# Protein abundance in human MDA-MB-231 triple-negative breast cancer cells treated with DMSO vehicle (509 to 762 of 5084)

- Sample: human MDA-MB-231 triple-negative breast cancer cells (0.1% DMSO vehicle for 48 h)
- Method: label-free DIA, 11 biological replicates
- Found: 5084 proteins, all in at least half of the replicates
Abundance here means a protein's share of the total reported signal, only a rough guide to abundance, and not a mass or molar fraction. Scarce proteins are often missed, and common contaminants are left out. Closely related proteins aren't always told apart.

| rank | symbol | name | abundance (ppm) |
| --- | --- | --- | --- |
| 509 | MANF | Mesencephalic astrocyte-derived neurotrophic factor | 310 |
| 510 | SH3BGRL3 | SH3 domain-binding glutamic acid-rich-like protein 3 | 310 |
| 511 | SSR1 | Translocon-associated protein subunit alpha | 310 |
| 512 | HDGF | Hepatoma-derived growth factor | 310 |
| 513 | MCM7 | DNA replication licensing factor MCM7 | 310 |
| 514 | EMD | Emerin | 310 |
| 515 | CTNNA1 | Catenin alpha-1 | 310 |
| 516 | ACTR2 | Actin-related protein 2 | 310 |
| 517 | FABP5 | Fatty acid-binding protein 5 | 310 |
| 518 | STT3B | Dolichyl-diphosphooligosaccharide--protein glycosyltransferase subunit STT3B | 310 |
| 519 | EPRS1 | Bifunctional glutamate/proline--tRNA ligase | 310 |
| 520 | NUDT21 | Cleavage and polyadenylation specificity factor subunit 5 | 310 |
| 521 | NSUN2 | RNA cytosine C(5)-methyltransferase NSUN2 | 310 |
| 522 | PSMD2 | 26S proteasome non-ATPase regulatory subunit 2 | 310 |
| 523 | RARS1 | Arginine--tRNA ligase, cytoplasmic | 310 |
| 524 | MYO1B | Unconventional myosin-Ib | 310 |
| 525 | TUBB4A | Tubulin beta-4A chain | 310 |
| 526 | SNX3 | Sorting nexin-3 | 310 |
| 527 | EIF4G1 | Eukaryotic translation initiation factor 4 gamma 1 | 300 |
| 528 | CCAR2 | Cell cycle and apoptosis regulator protein 2 | 300 |
| 529 | SEC31A | Protein transport protein Sec31A | 300 |
| 530 | HADHA | Trifunctional enzyme subunit alpha, mitochondrial | 300 |
| 531 | PFN2 | Profilin-2 | 300 |
| 532 | MTCH2 | Mitochondrial carrier homolog 2 | 300 |
| 533 | AP2B1 | AP-2 complex subunit beta | 300 |
| 534 | G3BP1 | Ras GTPase-activating protein-binding protein 1 | 300 |
| 535 | LONP1 | Lon protease homolog, mitochondrial | 300 |
| 536 | PFKP | ATP-dependent 6-phosphofructokinase, platelet type | 300 |
| 537 | PDHB | Pyruvate dehydrogenase E1 component subunit beta, mitochondrial | 290 |
| 538 | EIF4H | Eukaryotic translation initiation factor 4H | 290 |
| 539 | CBX3 | Chromobox protein homolog 3 | 290 |
| 540 | RPL34 | Large ribosomal subunit protein eL34 | 290 |
| 541 | NARS1 | Asparagine--tRNA ligase, cytoplasmic | 290 |
| 542 | EPHX1 | Epoxide hydrolase 1 | 290 |
| 543 | CAPN1 | Calpain-1 catalytic subunit | 290 |
| 544 | MYG1 | MYG1 exonuclease | 290 |
| 545 | ANP32A | Acidic leucine-rich nuclear phosphoprotein 32 family member A | 290 |
| 546 | UBE2D2 | Ubiquitin-conjugating enzyme E2 D2 | 290 |
| 547 | GCC2 | GRIP and coiled-coil domain-containing protein 2 | 290 |
| 548 | RAB5A | Ras-related protein Rab-5A | 290 |
| 549 | AP2S1 | AP-2 complex subunit sigma | 290 |
| 550 | ANP32B | Acidic leucine-rich nuclear phosphoprotein 32 family member B | 290 |
| 551 | LMAN2 | Vesicular integral-membrane protein VIP36 | 290 |
| 552 | MAT2B | Methionine adenosyltransferase 2 subunit beta | 290 |
| 553 | SEC23A | Protein transport protein Sec23A | 290 |
| 554 | RPL24 | Large ribosomal subunit protein eL24 | 290 |
| 555 | LARS1 | Leucine--tRNA ligase, cytoplasmic | 290 |
| 556 | ATP2A2 | Sarcoplasmic/endoplasmic reticulum calcium ATPase 2 | 290 |
| 557 | ERO1A | ERO1-like protein alpha | 290 |
| 558 | HNRNPF | Heterogeneous nuclear ribonucleoprotein F | 290 |
| 559 | SMCHD1 | Structural maintenance of chromosomes flexible hinge domain-containing protein 1 | 290 |
| 560 | ARPC2 | Actin-related protein 2/3 complex subunit 2 | 290 |
| 561 | PKN1 | Serine/threonine-protein kinase N1 | 290 |
| 562 | CBR3 | Carbonyl reductase [NADPH] 3 | 290 |
| 563 | PDCD6 | Programmed cell death protein 6 | 290 |
| 564 | GPX1 | Glutathione peroxidase 1 | 280 |
| 565 | DDX17 | Probable ATP-dependent RNA helicase DDX17 | 280 |
| 566 | ANXA6 | Annexin A6 | 280 |
| 567 | SRSF9 | Serine/arginine-rich splicing factor 9 | 280 |
| 568 | ATP2B1 | Plasma membrane calcium-transporting ATPase 1 | 280 |
| 569 | RANGAP1 | Ran GTPase-activating protein 1 | 280 |
| 570 | GNAI2 | Guanine nucleotide-binding protein G(i) subunit alpha-2 | 280 |
| 571 | SARNP | SAP domain-containing ribonucleoprotein | 280 |
| 572 | SUPT16H | FACT complex subunit SPT16 | 280 |
| 573 | PDLIM7 | PDZ and LIM domain protein 7 | 280 |
| 574 | ABCB6 | ATP-binding cassette sub-family B member 6 | 280 |
| 575 | ETHE1 | Persulfide dioxygenase ETHE1, mitochondrial | 280 |
| 576 | CTNNB1 | Catenin beta-1 | 280 |
| 577 | RAB6A | Ras-related protein Rab-6A | 280 |
| 578 | CAND1 | Cullin-associated NEDD8-dissociated protein 1 | 280 |
| 579 | ACADVL | Very long-chain specific acyl-CoA dehydrogenase, mitochondrial | 280 |
| 580 | EZR | Ezrin | 280 |
| 581 | ZYX | Zyxin | 280 |
| 582 | DDX39A | ATP-dependent RNA helicase DDX39A | 280 |
| 583 | RAB27B | Ras-related protein Rab-27B | 280 |
| 584 | TIA1 | Cytotoxic granule associated RNA binding protein TIA1 | 280 |
| 585 | PRMT5 | Protein arginine N-methyltransferase 5 | 270 |
| 586 | ACTR3 | Actin-related protein 3 | 270 |
| 587 | OLA1 | Obg-like ATPase 1 | 270 |
| 588 | EIF4G2 | Eukaryotic translation initiation factor 4 gamma 2 | 270 |
| 589 | TMED9 | Transmembrane emp24 domain-containing protein 9 | 270 |
| 590 | ME2 | NAD-dependent malic enzyme, mitochondrial | 270 |
| 591 | SLC7A5 | Large neutral amino acids transporter small subunit 1 | 270 |
| 592 | GLS | Glutaminase kidney isoform, mitochondrial | 270 |
| 593 | CLIC4 | Chloride intracellular channel protein 4 | 270 |
| 594 | HDAC1 | Histone deacetylase 1 | 270 |
| 595 | GTF3C1 | General transcription factor 3C polypeptide 1 | 270 |
| 596 | AP2M1 | AP-2 complex subunit mu | 270 |
| 597 | PPP1CC | Serine/threonine-protein phosphatase PP1-gamma catalytic subunit | 270 |
| 598 | ALDH9A1 | 4-trimethylaminobutyraldehyde dehydrogenase | 270 |
| 599 | HMGB3 | High mobility group protein B3 | 270 |
| 600 | NAA15 | N-alpha-acetyltransferase 15, NatA auxiliary subunit | 270 |
| 601 | CNN2 | Calponin-2 | 270 |
| 602 | ALYREF | THO complex subunit 4 | 260 |
| 603 | LTA4H | Leukotriene A-4 hydrolase | 260 |
| 604 | ITGA2 | Integrin alpha-2 | 260 |
| 605 | AHSA1 | Activator of 90 kDa heat shock protein ATPase homolog 1 | 260 |
| 606 | RPS26 | Small ribosomal subunit protein eS26 | 260 |
| 607 | NNT | NAD(P) transhydrogenase, mitochondrial | 260 |
| 608 | PSMD5 | 26S proteasome non-ATPase regulatory subunit 5 | 260 |
| 609 | SEC11A | Signal peptidase complex catalytic subunit SEC11A | 260 |
| 610 | ERH | Enhancer of rudimentary homolog | 260 |
| 611 | CKAP4 | Cytoskeleton-associated protein 4 | 260 |
| 612 | PSMD4 | 26S proteasome non-ATPase regulatory subunit 4 | 260 |
| 613 | ACAT1 | Acetyl-CoA acetyltransferase, mitochondrial | 260 |
| 614 | SURF4 | Surfeit locus protein 4 | 260 |
| 615 | ATP1B3 | Sodium/potassium-transporting ATPase subunit beta-3 | 260 |
| 616 | CYB5R3 | NADH-cytochrome b5 reductase 3 | 260 |
| 617 | PRPF8 | Pre-mRNA-processing-splicing factor 8 | 260 |
| 618 | UBE2I | SUMO-conjugating enzyme UBC9 | 260 |
| 619 | NAT10 | RNA cytidine acetyltransferase | 260 |
| 620 | PAFAH1B3 | Platelet-activating factor acetylhydrolase IB subunit alpha1 | 250 |
| 621 | RPL37A | Large ribosomal subunit protein eL43 | 250 |
| 622 | ARCN1 | Coatomer subunit delta | 250 |
| 623 | S100A4 | Protein S100-A4 | 250 |
| 624 | ACTR1A | Alpha-centractin | 250 |
| 625 | MACROH2A1 | Core histone macro-H2A.1 | 250 |
| 626 | PSMC4 | 26S proteasome regulatory subunit 6B | 250 |
| 627 | H1-2 | Histone H1.2 | 250 |
| 628 | ARPC3 | Actin-related protein 2/3 complex subunit 3 | 250 |
| 629 | SLC25A11 | Mitochondrial 2-oxoglutarate/malate carrier protein | 250 |
| 630 | CRTAP | Cartilage-associated protein | 250 |
| 631 | SEC22B | Vesicle-trafficking protein SEC22b | 250 |
| 632 | CSTB | Cystatin-B | 250 |
| 633 | GNB2 | Guanine nucleotide-binding protein G(I)/G(S)/G(T) subunit beta-2 | 250 |
| 634 | H1-4 | Histone H1.4 | 250 |
| 635 | PGAM5 | Serine/threonine-protein phosphatase PGAM5, mitochondrial | 250 |
| 636 | NUP160 | Nuclear pore complex protein Nup160 | 250 |
| 637 | MBNL1 | Muscleblind-like protein 1 | 250 |
| 638 | TXNDC17 | Thioredoxin domain-containing protein 17 | 250 |
| 639 | KARS1 | Lysine--tRNA ligase | 250 |
| 640 | LAP3 | Cytosol aminopeptidase | 250 |
| 641 | PSMD11 | 26S proteasome non-ATPase regulatory subunit 11 | 250 |
| 642 | SEC61A1 | Protein transport protein Sec61 subunit alpha isoform 1 | 250 |
| 643 | PRPS1 | Ribose-phosphate pyrophosphokinase 1 | 240 |
| 644 | PSMA2 | Proteasome subunit alpha type-2 | 240 |
| 645 | COX4I1 | Cytochrome c oxidase subunit 4 isoform 1, mitochondrial | 240 |
| 646 | STT3A | Dolichyl-diphosphooligosaccharide--protein glycosyltransferase subunit STT3A | 240 |
| 647 | PSMD12 | 26S proteasome non-ATPase regulatory subunit 12 | 240 |
| 648 | YARS1 | Tyrosine--tRNA ligase, cytoplasmic | 240 |
| 649 | BUB3 | Mitotic checkpoint protein BUB3 | 240 |
| 650 | PABPN1 | Polyadenylate-binding protein 2 | 240 |
| 651 | TMX1 | Thioredoxin-related transmembrane protein 1 | 240 |
| 652 | MT-ATP6 | ATP synthase F(0) complex subunit a | 240 |
| 653 | SUGT1 | Protein SGT1 homolog | 240 |
| 654 | NANS | N-acetylneuraminate-9-phosphate synthase | 240 |
| 655 | COASY | Bifunctional coenzyme A synthase | 240 |
| 656 | NAPA | Alpha-soluble NSF attachment protein | 240 |
| 657 | ADSS2 | Adenylosuccinate synthetase isozyme 2 | 240 |
| 658 | KIF5B | Kinesin-1 heavy chain | 240 |
| 659 | RAB5C | Ras-related protein Rab-5C | 240 |
| 660 | KHDRBS1 | KH domain-containing, RNA-binding, signal transduction-associated protein 1 | 240 |
| 661 | MLEC | Malectin | 240 |
| 662 | SIL1 | Nucleotide exchange factor SIL1 | 240 |
| 663 | PSMD13 | 26S proteasome non-ATPase regulatory subunit 13 | 240 |
| 664 | PPP1CA | Serine/threonine-protein phosphatase PP1-alpha catalytic subunit | 240 |
| 665 | TRIM28 | Transcription intermediary factor 1-beta | 240 |
| 666 | SMARCA5 | SWI/SNF-related matrix-associated actin-dependent regulator of chromatin subfamily A member 5 | 240 |
| 667 | ASPH | Aspartyl/asparaginyl beta-hydroxylase | 240 |
| 668 | MCM6 | DNA replication licensing factor MCM6 | 240 |
| 669 | SEPTIN11 | Septin-11 | 240 |
| 670 | DNAJA2 | DnaJ homolog subfamily A member 2 | 240 |
| 671 | HADHB | Trifunctional enzyme subunit beta, mitochondrial | 240 |
| 672 | RBM14 | RNA-binding protein 14 | 240 |
| 673 | PYGB | Glycogen phosphorylase, brain form | 240 |
| 674 | TOP1 | DNA topoisomerase 1 | 240 |
| 675 | TM9SF4 | Transmembrane 9 superfamily member 4 | 240 |
| 676 | GET3 | ATPase GET3 | 240 |
| 677 | TARDBP | TAR DNA-binding protein 43 | 230 |
| 678 | OTUB1 | Ubiquitin thioesterase OTUB1 | 230 |
| 679 | EMG1 | Ribosomal RNA small subunit methyltransferase NEP1 | 230 |
| 680 | DUT | Deoxyuridine 5'-triphosphate nucleotidohydrolase, mitochondrial | 230 |
| 681 | UAP1 | UDP-N-acetylhexosamine pyrophosphorylase | 230 |
| 682 | VAPA | Vesicle-associated membrane protein-associated protein A | 230 |
| 683 | ECHS1 | Enoyl-CoA hydratase, mitochondrial | 230 |
| 684 | HSPA4L | Heat shock 70 kDa protein 4L | 230 |
| 685 | EIF3I | Eukaryotic translation initiation factor 3 subunit I | 230 |
| 686 | PDLIM4 | PDZ and LIM domain protein 4 | 230 |
| 687 | CPNE3 | Copine-3 | 230 |
| 688 | HNRNPUL2 | Heterogeneous nuclear ribonucleoprotein U-like protein 2 | 230 |
| 689 | IPO7 | Importin-7 | 230 |
| 690 | MTA2 | Metastasis-associated protein MTA2 | 230 |
| 691 | CTNND1 | Catenin delta-1 | 230 |
| 692 | SH3GL1 | Endophilin-A2 | 230 |
| 693 | THRAP3 | Thyroid hormone receptor-associated protein 3 | 230 |
| 694 | LBR | Delta(14)-sterol reductase LBR | 230 |
| 695 | STOML2 | Stomatin-like protein 2, mitochondrial | 230 |
| 696 | CNDP2 | Cytosolic non-specific dipeptidase | 230 |
| 697 | MCM2 | DNA replication licensing factor MCM2 | 230 |
| 698 | ACOT7 | Cytosolic acyl coenzyme A thioester hydrolase | 230 |
| 699 | TCERG1 | Transcription elongation regulator 1 | 230 |
| 700 | VPS26A | Vacuolar protein sorting-associated protein 26A | 230 |
| 701 | SRM | Spermidine synthase | 230 |
| 702 | PSMC5 | 26S proteasome regulatory subunit 8 | 230 |
| 703 | U2AF2 | Splicing factor U2AF 65 kDa subunit | 230 |
| 704 | TOMM40 | Mitochondrial import receptor subunit TOM40 homolog | 230 |
| 705 | FBL | rRNA 2'-O-methyltransferase fibrillarin | 220 |
| 706 | RNPEP | Aminopeptidase B | 220 |
| 707 | HDLBP | Vigilin | 220 |
| 708 | LMNB1 | Lamin-B1 | 220 |
| 709 | PSMD6 | 26S proteasome non-ATPase regulatory subunit 6 | 220 |
| 710 | FARSB | Phenylalanine--tRNA ligase beta subunit | 220 |
| 711 | DNAJC7 | DnaJ homolog subfamily C member 7 | 220 |
| 712 | SNRNP200 | U5 small nuclear ribonucleoprotein 200 kDa helicase | 220 |
| 713 | SF3A1 | Splicing factor 3A subunit 1 | 220 |
| 714 | CDIPT | CDP-diacylglycerol--inositol 3-phosphatidyltransferase | 220 |
| 715 | WARS1 | Tryptophan--tRNA ligase, cytoplasmic | 220 |
| 716 | UFL1 | E3 UFM1-protein ligase 1 | 220 |
| 717 | DNAJB1 | DnaJ homolog subfamily B member 1 | 220 |
| 718 | DTYMK | Thymidylate kinase | 220 |
| 719 | MAPK1 | Mitogen-activated protein kinase 1 | 220 |
| 720 | EHD4 | EH domain-containing protein 4 | 220 |
| 721 | NCBP1 | Nuclear cap-binding protein subunit 1 | 220 |
| 722 | PGM1 | Phosphoglucomutase-1 | 220 |
| 723 | PDHA1 | Pyruvate dehydrogenase E1 component subunit alpha, somatic form, mitochondrial | 220 |
| 724 | LYPLA1 | Acyl-protein thioesterase 1 | 220 |
| 725 | POR | NADPH--cytochrome P450 reductase | 220 |
| 726 | AP2A1 | AP-2 complex subunit alpha-1 | 220 |
| 727 | RFC5 | Replication factor C subunit 5 | 220 |
| 728 | EIF2A | Eukaryotic translation initiation factor 2A | 220 |
| 729 | SFXN3 | Sideroflexin-3 | 220 |
| 730 | NPEPPS | Puromycin-sensitive aminopeptidase | 220 |
| 731 | EIF4E | Eukaryotic translation initiation factor 4E | 220 |
| 732 | ACTN2 | Alpha-actinin-2 | 220 |
| 733 | DDX19A | ATP-dependent RNA helicase DDX19A | 220 |
| 734 | RBM4B | RNA-binding protein 4B | 220 |
| 735 | CELF1 | CUGBP Elav-like family member 1 | 220 |
| 736 | DDT | D-dopachrome decarboxylase | 220 |
| 737 | TM9SF3 | Transmembrane 9 superfamily member 3 | 220 |
| 738 | WDR77 | Methylosome protein WDR77 | 220 |
| 739 | SLC2A1 | Solute carrier family 2, facilitated glucose transporter member 1 | 210 |
| 740 | YKT6 | Synaptobrevin homolog YKT6 | 210 |
| 741 | BTF3 | Transcription factor BTF3 | 210 |
| 742 | SLC25A10 | Mitochondrial dicarboxylate carrier | 210 |
| 743 | DDX1 | ATP-dependent RNA helicase DDX1 | 210 |
| 744 | SSBP1 | Single-stranded DNA-binding protein, mitochondrial | 210 |
| 745 | SYPL1 | Synaptophysin-like protein 1 | 210 |
| 746 | SF3B2 | Splicing factor 3B subunit 2 | 210 |
| 747 | SNRPE | Small nuclear ribonucleoprotein E | 210 |
| 748 | PEPD | Xaa-Pro dipeptidase | 210 |
| 749 | GALNT2 | Polypeptide N-acetylgalactosaminyltransferase 2 | 210 |
| 750 | MT-CO2 | Cytochrome c oxidase subunit 2 | 210 |
| 751 | USP5 | Ubiquitin carboxyl-terminal hydrolase 5 | 210 |
| 752 | UQCRC2 | Cytochrome b-c1 complex subunit 2, mitochondrial | 210 |
| 753 | GBE1 | 1,4-alpha-glucan-branching enzyme | 210 |
| 754 | APEH | Acylamino-acid-releasing enzyme | 210 |
| 755 | EIF3G | Eukaryotic translation initiation factor 3 subunit G | 210 |
| 756 | TRIP13 | Pachytene checkpoint protein 2 homolog | 210 |
| 757 | CAPNS2 | Calpain small subunit 2 | 210 |
| 758 | ASNS | Asparagine synthetase [glutamine-hydrolyzing] | 210 |
| 759 | DNM2 | Dynamin-2 | 210 |
| 760 | TPD52L2 | Tumor protein D54 | 210 |
| 761 | HPRT1 | Hypoxanthine-guanine phosphoribosyltransferase | 210 |
| 762 | EWSR1 | RNA-binding protein EWS | 210 |